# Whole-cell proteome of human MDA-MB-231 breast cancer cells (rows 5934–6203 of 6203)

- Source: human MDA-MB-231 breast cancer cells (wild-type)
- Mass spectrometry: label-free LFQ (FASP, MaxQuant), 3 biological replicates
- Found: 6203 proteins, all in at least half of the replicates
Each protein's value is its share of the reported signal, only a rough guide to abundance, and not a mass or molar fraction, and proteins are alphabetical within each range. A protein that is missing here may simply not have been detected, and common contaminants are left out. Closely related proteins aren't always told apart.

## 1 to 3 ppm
- ALKBH1
- APOE
- APTX
- AUH
- CCDC59
- CDCA7L/CDCA7
- CETN2
- DPH7
- DVL3
- EHF/ELF3
- ERF
- FPGT/TNNI3K
- GORAB
- HDHD2
- INTS9
- IREB2
- JMJD4
- KCTD7
- KRIT1
- LZTR1
- METTL17
- MFN1
- MTMR6
- NAA40
- NANP
- NAT1
- NFAT5
- NLRP1
- NUDT14
- OPHN1
- OXSM
- PEX13
- PHF14
- PIGX
- PIK3CA
- POMP
- PPP2R2D
- PPP3CB
- PRMT7
- RBKS
- RBM33
- RNF6
- RUBCN
- SCFD2
- SDHAF2
- SELENOM
- SLFN11/SLFN13
- SOX9
- STC1
- STIL
- TARBP2
- THBS4/COMP
- TRIM14
- TTC8
- TUSC2
- ZKSCAN1

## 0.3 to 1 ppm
- ADGB
- AFTPH
- AGO3
- ALDH1A3
- AMOTL1
- AP4B1
- APBB2
- ARFRP1
- ARHGAP24
- ARHGDIB
- ARHGEF17
- ARID2
- ASAP2
- ATG13
- ATG14
- ATG4A
- ATP11C
- AZGP1
- BAG4
- BEND3
- BLTP3B
- BTBD9
- C1QTNF3
- CCDC186
- CCND1
- CDK13
- CDKN2AIPNL
- CDR2L
- CENPQ
- CENPU
- CEP78
- CHST12
- CLIP4
- CLSPN
- CNNM4/CNNM2
- CNOT6
- COQ5
- COQ7
- CTDSPL2
- CXXC1
- CYLD
- DAAM1
- DAB2
- DCAF10
- DIP2A
- DNAJB14
- EAF1
- EAPP
- EDEM3
- EFNB2
- EML3
- EPB41
- ERC2
- EXOG
- F8
- FAM118B
- FANCI
- FASTKD3
- FER
- FHIP2B
- FOXK2
- FUT11
- GCNT2
- GDPGP1
- GEMIN6
- GINS1
- GPAT4
- GPRC5B
- GPSM1
- H2AX/H2AC1
- HAUS2
- HBEGF
- HKDC1
- HMGCS1
- HOMER1
- HOOK2
- HPSE
- IBTK
- ID1
- IGFBP6
- INTS12
- IQCB1
- ISG20
- ISG20L2
- ITPR2
- IVNS1ABP
- JADE2
- KBTBD4
- KCTD10
- KDM3A
- KNL1
- L3HYPDH
- LARP6
- LCMT2
- LIF
- LIFR
- LLGL2
- LPXN
- LRIG1
- LRRC20
- MAP2K5
- MARCHF6
- MCC
- MRS2
- MRTFA/MRTFB
- MTFR1L
- MTHFS
- MVB12A
- NCOA3
- NDFIP2
- NFIX
- NLRX1
- NOTCH1
- NPAT
- NRDE2
- NSMCE3
- NSUN4
- OSBPL1A
- PAG1
- PAK1
- PANK3
- PHF10
- PHLDB1
- PIKFYVE
- PIMREG
- PKP1
- PLA2G15
- PMF1
- PMS2
- POLM
- POLR3E
- POT1
- PPHLN1
- PPIP5K1
- PPP1R3F
- PPP4R3B
- PRPH
- PRR12
- PTGR3
- PTK6
- QSER1
- RBSN
- RHOF
- RLIM
- RNF26
- RSBN1
- RXRA/RXRG
- RYBP
- SDR39U1
- SENP1
- SETD1B
- SGO2
- SH3RF1
- SIKE1
- SLC35A3
- SLC38A10
- SLC39A6
- SLC39A7
- SLC41A3
- SLC49A4
- SMC6
- SNTB1
- SPATS2
- SPTLC3
- SRSF8
- ST3GAL2
- STEAP1
- STK25
- STOM
- SUV39H1
- TAF6L
- TAOK2
- TDP2
- TEPSIN
- TFEB
- TFPI
- TGFB2
- TKFC
- TLCD4
- TMEM51
- TNFRSF12A
- TNFRSF1A
- TRAPPC9
- TRIM36
- TRIM44
- TSEN2
- TTC39B
- UBL3
- UBR3
- UBXN8
- UHRF2
- ULK3
- USP22
- VNN1
- VPS13B
- WDTC1
- XAGE1A
- XRCC3
- ZCCHC10
- ZDHHC6
- ZEB1
- ZER1
- ZMYM1
- ZNF131
- ZNF346
- ZNF511

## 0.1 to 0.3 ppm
- ANKRD11
- C18orf21
- DENND4B
- KLHL26
- MCRS1
- MTSS2
- SEMA3C
- TBPL1